Title: Proteome of zone-sorted liver endothelial cells from adult mice [1-227 of 4088]

Endothelial cells lining the mouse liver vasculature were isolated by a spatial sorting method that separates cells from the portal vein, the periportal and pericentral sinusoids, and the central vein, and were analysed by label-free mass spectrometry. These zones together span the portal-to-central axis along which liver metabolism is zonated, a pattern that endothelial cells help maintain through Wnt signals. This page pools all four zones to show what liver endothelial cells contain overall.

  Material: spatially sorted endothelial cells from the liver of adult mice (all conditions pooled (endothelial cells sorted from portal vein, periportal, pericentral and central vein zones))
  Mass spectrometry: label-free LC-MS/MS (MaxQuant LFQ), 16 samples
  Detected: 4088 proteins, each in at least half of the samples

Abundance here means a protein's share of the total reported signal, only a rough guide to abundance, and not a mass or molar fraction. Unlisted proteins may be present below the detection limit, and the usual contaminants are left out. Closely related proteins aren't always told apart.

  Actg1 – Actin, cytoplasmic 2 | 2%
  Cltc – Clathrin heavy chain 1 | 1.8%
  Sptan1 – Spectrin alpha chain, non-erythrocytic 1 | 1.5%
  Ehd3 – EH domain-containing protein 3 | 1.4%
  Tln1 – Talin-1 | 1.2%
  Mrc1 – Macrophage mannose receptor 1 | 1.2%
  Sptbn1 – Spectrin beta chain, non-erythrocytic 1 | 1%
  Flnb – Filamin-B | 1%
  Msn – Moesin | 0.98%
  Tubb4b – Tubulin beta-4B chain | 0.94%
  Hsp90ab1 – Heat shock protein HSP 90-beta | 0.87%
  Hsp90b1 – Endoplasmin | 0.83%
  Vim – Vimentin | 0.82%
  Pdia3 – Protein disulfide-isomerase A3 | 0.8%
  Hspa8 – Heat shock cognate 71 kDa protein | 0.78%
  Stab2 – Stabilin-2 | 0.75%
  Ap2a2 – AP-2 complex subunit alpha-2 | 0.75%
  Myh9 – Myosin-9 | 0.7%
  Tuba1b – Tubulin alpha-1B chain | 0.7%
  Gapdh – Glyceraldehyde-3-phosphate dehydrogenase | 0.7%
  Hspa5 – Endoplasmic reticulum chaperone BiP | 0.69%
  Anxa5 – Annexin A5 | 0.67%
  Pkm – Pyruvate kinase PKM | 0.63%
  Eef1a1 – Elongation factor 1-alpha 1 | 0.63%
  Dpp4 – Dipeptidyl peptidase 4 | 0.61%
  Cyp4b1 – Cytochrome P450 4B1 | 0.6%
  Dync1h1 – Cytoplasmic dynein 1 heavy chain 1 | 0.53%
  Tgm2 – Protein-glutamine gamma-glutamyltransferase 2 | 0.51%
  Atp5f1b – ATP synthase F(1) complex catalytic subunit beta, mitochondrial | 0.49%
  Vcl – Vinculin | 0.49%
  Ap1b1 – AP-1 complex subunit beta-1 | 0.48%
  Atp5f1a – ATP synthase F(1) complex subunit alpha, mitochondrial | 0.47%
  Hnrnpu – Heterogeneous nuclear ribonucleoprotein U | 0.44%
  Myo1c – Unconventional myosin-Ic | 0.41%
  Snx2 – Sorting nexin-2 | 0.41%
  Gdi2 – Rab GDP dissociation inhibitor beta | 0.4%
  Gimap4 – GTPase IMAP family member 4 | 0.4%
  Eef2 – Elongation factor 2 | 0.4%
  Vcp – Transitional endoplasmic reticulum ATPase | 0.39%
  Actn4 – Alpha-actinin-4 | 0.39%
  Stab1 – Stabilin-1 | 0.38%
  Aldh2 – Aldehyde dehydrogenase, mitochondrial | 0.38%
  Snx5 – Sorting nexin-5 | 0.38%
  Hnrnpa3 – Heterogeneous nuclear ribonucleoprotein A3 | 0.37%
  Uba1 – Ubiquitin-like modifier-activating enzyme 1 | 0.36%
  Epb41l2 – Band 4.1-like protein 2 | 0.32%
  Dpysl2 – Dihydropyrimidinase-related protein 2 | 0.31%
  H2bc4/H2bc18/H2bc9/… – Histone H2B type 1-C/E/G | 0.31%
  P4hb – Protein disulfide-isomerase | 0.31%
  Calr – Calreticulin | 0.31%
  Tkt – Transketolase | 0.3%
  Eno1 – Alpha-enolase | 0.3%
  Ppia – Peptidyl-prolyl cis-trans isomerase A | 0.3%
  Hnrnpa2b1 – Heterogeneous nuclear ribonucleoproteins A2/B1 | 0.29%
  Dysf – Dysferlin | 0.28%
  Hnrnpk – Heterogeneous nuclear ribonucleoprotein K | 0.28%
  Hmgb1 – High mobility group protein B1 | 0.27%
  Ywhaz – 14-3-3 protein zeta/delta | 0.26%
  Fscn1 – Fascin | 0.26%
  Atp1a1 – Sodium/potassium-transporting ATPase subunit alpha-1 | 0.24%
  Wdr1 – WD repeat-containing protein 1 | 0.23%
  Arhgdia – Rho GDP-dissociation inhibitor 1 | 0.22%
  Ldha – L-lactate dehydrogenase A chain | 0.22%
  H2ac20/Hist2h2aa1 – Histone H2A type 2-C | 0.21%
  Anxa2 – Annexin A2 | 0.21%
  Pde2a – cGMP-dependent 3',5'-cyclic phosphodiesterase | 0.21%
  Tubb5 – Tubulin beta-5 chain | 0.21%
  Serpinb6 – Serpin B6 | 0.21%
  Itgb1 – Integrin beta-1 | 0.21%
  Mvp – Major vault protein | 0.2%
  Aco2 – Aconitate hydratase, mitochondrial | 0.2%
  Pgk1 – Phosphoglycerate kinase 1 | 0.2%
  Vat1 – Synaptic vesicle membrane protein VAT-1 homolog | 0.2%
  Ap2m1 – AP-2 complex subunit mu | 0.2%
  Glud1 – Glutamate dehydrogenase 1, mitochondrial | 0.2%
  Alb – Albumin | 0.2%
  Ckap4 – Cytoskeleton-associated protein 4 | 0.19%
  Xdh – Xanthine dehydrogenase/oxidase | 0.19%
  Pgm2 – Phosphopentomutase | 0.19%
  Lta4h – Leukotriene A-4 hydrolase | 0.19%
  Macf1 – Microtubule-actin cross-linking factor 1, isoforms 1/2/3/4 | 0.19%
  Cfl1 – Cofilin-1 | 0.18%
  H1-2 – Histone H1.2 | 0.18%
  Ctnna1 – Catenin alpha-1 | 0.18%
  Gpi – Glucose-6-phosphate isomerase | 0.18%
  Picalm – Phosphatidylinositol-binding clathrin assembly protein | 0.18%
  Cd36 – Platelet glycoprotein 4 | 0.18%
  Dnm2 – Dynamin-2 | 0.17%
  Aldoa – Fructose-bisphosphate aldolase A | 0.17%
  Fermt2 – Fermitin family homolog 2 | 0.17%
  Coro1c – Coronin-1C | 0.17%
  Rasip1 – Ras-interacting protein 1 | 0.17%
  Dpysl3 – Dihydropyrimidinase-related protein 3 | 0.17%
  Capn2 – Calpain-2 catalytic subunit | 0.17%
  Naglu – Alpha-N-acetylglucosaminidase | 0.17%
  Lmnb1 – Lamin-B1 | 0.17%
  Slc25a5 – ADP/ATP translocase 2 | 0.17%
  Prdx1 – Peroxiredoxin-1 | 0.17%
  Akr1b8 – Aldose reductase-related protein 2 | 0.17%
  Cap1 – Adenylyl cyclase-associated protein 1 | 0.17%
  Cd38 – ADP-ribosyl cyclase/cyclic ADP-ribose hydrolase 1 | 0.16%
  Septin2 – Septin-2 | 0.16%
  Septin7 – Septin-7 | 0.16%
  Pnp – Purine nucleoside phosphorylase | 0.16%
  Sfpq – Splicing factor, proline- and glutamine-rich | 0.16%
  Vps35 – Vacuolar protein sorting-associated protein 35 | 0.16%
  Gnb2 – Guanine nucleotide-binding protein G(I)/G(S)/G(T) subunit beta-2 | 0.16%
  Ptbp1 – Polypyrimidine tract-binding protein 1 | 0.15%
  Rrbp1 – Ribosome-binding protein 1 | 0.15%
  Flna – Filamin-A | 0.15%
  Ap2a1 – AP-2 complex subunit alpha-1 | 0.15%
  Dab2 – Disabled homolog 2 | 0.15%
  Ftl1 – Ferritin light chain 1 | 0.15%
  Mdh2 – Malate dehydrogenase, mitochondrial | 0.15%
  Gnai2 – Guanine nucleotide-binding protein G(i) subunit alpha-2 | 0.15%
  Ppp2r1a – Serine/threonine-protein phosphatase 2A 65 kDa regulatory subunit A alpha isoform | 0.15%
  Pdia6 – Protein disulfide-isomerase A6 | 0.15%
  Ganab – Neutral alpha-glucosidase AB | 0.14%
  Gatm – Glycine amidinotransferase, mitochondrial | 0.14%
  Ncl – Nucleolin | 0.14%
  Wars1 – Tryptophan--tRNA ligase, cytoplasmic | 0.14%
  Actr3 – Actin-related protein 3 | 0.14%
  Canx – Calnexin | 0.14%
  Ctsh – Pro-cathepsin H | 0.14%
  Pdia4 – Protein disulfide-isomerase A4 | 0.14%
  Arrb1 – Beta-arrestin-1 | 0.14%
  Map4 – Microtubule-associated protein 4 | 0.14%
  Akr1b1 – Aldo-keto reductase family 1 member B1 | 0.13%
  Tpm3 – Tropomyosin alpha-3 chain | 0.13%
  Hnrnpl – Heterogeneous nuclear ribonucleoprotein L | 0.13%
  Copa – Coatomer subunit alpha | 0.13%
  Hadha – Trifunctional enzyme subunit alpha, mitochondrial | 0.13%
  Rps27a/Ubb/Ubc – Ubiquitin-ribosomal protein eS31 fusion protein | 0.13%
  Samhd1 – Deoxynucleoside triphosphate triphosphohydrolase SAMHD1 | 0.13%
  Hspd1 – 60 kDa heat shock protein, mitochondrial | 0.13%
  Actc1/Acta1/Actg2/… – Actin, alpha cardiac muscle 1 | 0.13%
  Eea1 – Early endosome antigen 1 | 0.13%
  Add1 – Alpha-adducin | 0.13%
  Pcbp1 – Poly(rC)-binding protein 1 | 0.13%
  Septin9 – Septin-9 | 0.13%
  Hnrnpd – Heterogeneous nuclear ribonucleoprotein D0 | 0.13%
  Fabp4 – Fatty acid-binding protein, adipocyte | 0.13%
  Fcgr2 – Low affinity immunoglobulin gamma Fc region receptor II | 0.12%
  Tns1 – Tensin-1 | 0.12%
  Atp2b4 – Plasma membrane calcium-transporting ATPase 4 | 0.12%
  Add3 – Gamma-adducin | 0.12%
  Septin11 – Septin-11 | 0.12%
  Anp32a – Acidic leucine-rich nuclear phosphoprotein 32 family member A | 0.12%
  Numa1 – Nuclear mitotic apparatus protein 1 | 0.12%
  Hip1 – Huntingtin-interacting protein 1 | 0.12%
  Pls3 – Plastin-3 | 0.12%
  Rpsa – Small ribosomal subunit protein uS2 | 0.12%
  Tagln2 – Transgelin-2 | 0.12%
  Ogdh – 2-oxoglutarate dehydrogenase complex component E1 | 0.12%
  Dhx9 – ATP-dependent RNA helicase A | 0.11%
  Gnb1 – Guanine nucleotide-binding protein G(I)/G(S)/G(T) subunit beta-1 | 0.11%
  Plec – Plectin | 0.11%
  Shank3 – SH3 and multiple ankyrin repeat domains protein 3 | 0.11%
  Rpn1 – Dolichyl-diphosphooligosaccharide--protein glycosyltransferase subunit 1 | 0.11%
  Hnrnpm – Heterogeneous nuclear ribonucleoprotein M | 0.11%
  Hnrnpa1 – Heterogeneous nuclear ribonucleoprotein A1 | 0.11%
  Cand1 – Cullin-associated NEDD8-dissociated protein 1 | 0.11%
  Uggt1 – UDP-glucose:glycoprotein glucosyltransferase 1 | 0.11%
  Hnrnph1 – Heterogeneous nuclear ribonucleoprotein H | 0.11%
  Tpp1 – Tripeptidyl-peptidase 1 | 0.11%
  Kpnb1 – Importin subunit beta-1 | 0.11%
  Ada – Adenosine deaminase | 0.11%
  Lgals3bp – Galectin-3-binding protein | 0.11%
  Ddx5 – Probable ATP-dependent RNA helicase DDX5 | 0.11%
  Nqo2 – Ribosyldihydronicotinamide dehydrogenase [quinone] | 0.11%
  Copg1 – Coatomer subunit gamma-1 | 0.1%
  Hspa4 – Heat shock 70 kDa protein 4 | 0.1%
  Idh1 – Isocitrate dehydrogenase [NADP] cytoplasmic | 0.1%
  Tjp1 – Tight junction protein 1 | 0.1%
  Prkar1a – cAMP-dependent protein kinase type I-alpha regulatory subunit | 0.1%
  Acaa2 – 3-ketoacyl-CoA thiolase, mitochondrial | 0.1%
  Rap1b – Ras-related protein Rap-1b | 0.1%
  Atp6v1a – V-type proton ATPase catalytic subunit A | 0.099%
  Arrb2 – Beta-arrestin-2 | 0.099%
  Akr1a1 – Aldo-keto reductase family 1 member A1 | 0.098%
  Cavin2 – Caveolae-associated protein 2 | 0.098%
  Sec31a – Protein transport protein Sec31A | 0.098%
  Jak1 – Tyrosine-protein kinase JAK1 | 0.097%
  Hk1 – Hexokinase-1 | 0.096%
  Serpinh1 – Serpin H1 | 0.096%
  Got2 – Aspartate aminotransferase, mitochondrial | 0.095%
  Cemip2 – Cell surface hyaluronidase | 0.095%
  Ptgs1 – Prostaglandin G/H synthase 1 | 0.095%
  Asah1 – Acid ceramidase | 0.094%
  Vwa5a – von Willebrand factor A domain-containing protein 5A | 0.093%
  Rab1a – small monomeric GTPase | 0.093%
  Pakap – PALM2-AKAP2 fusion protein | 0.093%
  Pabpc1 – Polyadenylate-binding protein 1 | 0.092%
  Snrnp200 – U5 small nuclear ribonucleoprotein 200 kDa helicase | 0.092%
  Copb1 – Coatomer subunit beta | 0.091%
  Eng – Endoglin | 0.091%
  Rab5c – Ras-related protein Rab-5C | 0.091%
  Ywhab – 14-3-3 protein beta/alpha | 0.091%
  Hyou1 – Hypoxia up-regulated protein 1 | 0.09%
  Arhgap1 – Rho GTPase-activating protein 1 | 0.09%
  Rnpep – Aminopeptidase B | 0.09%
  Cyfip1 – Cytoplasmic FMR1-interacting protein 1 | 0.09%
  Ctnnd1 – Catenin delta-1 | 0.089%
  Gstm2 – Glutathione S-transferase Mu 2 | 0.089%
  Ahnak – AHNAK nucleoprotein | 0.089%
  Man2a1 – Alpha-mannosidase 2 | 0.089%
  Ywhae – 14-3-3 protein epsilon | 0.088%
  Eef1g – Elongation factor 1-gamma | 0.087%
  Pygb – Glycogen phosphorylase, brain form | 0.087%
  Pdcd6ip – Programmed cell death 6-interacting protein | 0.087%
  Rpl4 – Large ribosomal subunit protein uL4 | 0.087%
  Cct2 – T-complex protein 1 subunit beta | 0.086%
  Pfn1 – Profilin-1 | 0.085%
  Iqgap1 – Ras GTPase-activating-like protein IQGAP1 | 0.085%
  Npl – N-acetylneuraminate lyase | 0.084%
  Lamp2 – Lysosome-associated membrane glycoprotein 2 | 0.084%
  Ifi204 – Interferon-activable protein 204 | 0.084%
  Ap2b1 – AP-2 complex subunit beta | 0.084%
  Cd47 – Leukocyte surface antigen CD47 | 0.082%
  Cpq – Carboxypeptidase Q | 0.082%
  Hspa12b – Heat shock 70 kDa protein 12B | 0.082%
  Cct6a – T-complex protein 1 subunit zeta | 0.082%
  Clec4g – C-type lectin domain family 4 member G | 0.082%
  Rab7a – Ras-related protein Rab-7a | 0.081%
  Gstp1/Gstp2 – Glutathione S-transferase P 1 | 0.081%
  FAM120A – Constitutive coactivator of PPAR-gamma-like protein 1 | 0.081%
  Ddx39b – Spliceosome RNA helicase Ddx39b | 0.081%

Alongside cytoskeletal, clathrin-coat and chaperone proteins, the most abundant proteins include the scavenger and endocytic receptors stabilin-2, stabilin-1 and the mannose receptor Mrc1, plus the sinusoidal endothelial marker Ehd3. This endocytic machinery fits the role of liver sinusoidal endothelium in clearing molecules from blood. As with any sorted cell preparation, small amounts of hepatocyte or immune-cell proteins may be carried along.